# Rattus norvegicus Prmt7 (Protein arginine N-methyltransferase 7)

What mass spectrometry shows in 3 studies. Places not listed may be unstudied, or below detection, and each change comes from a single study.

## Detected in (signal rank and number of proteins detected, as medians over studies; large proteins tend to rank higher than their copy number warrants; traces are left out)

INS-1E cells	no. 2500 of 10000 (1 study)
heart primordium	no. 3400 of 7200 (1 study)
primitive heart tube	no. 3700 of 7100 (1 study)
testis	no. 3700 of 5600 (1 study)

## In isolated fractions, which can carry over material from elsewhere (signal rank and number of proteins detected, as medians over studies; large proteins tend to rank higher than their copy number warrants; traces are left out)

INS-1E cells, cytoplasm	no. 1500 of 6800 (1 study)

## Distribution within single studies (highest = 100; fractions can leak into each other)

fractions of INS-1E cells: cytoplasm 100, whole 53

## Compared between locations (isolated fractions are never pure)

nucleus vs total lysate — Rattus norvegicus INS-1E cells — quantified only in total (n=3)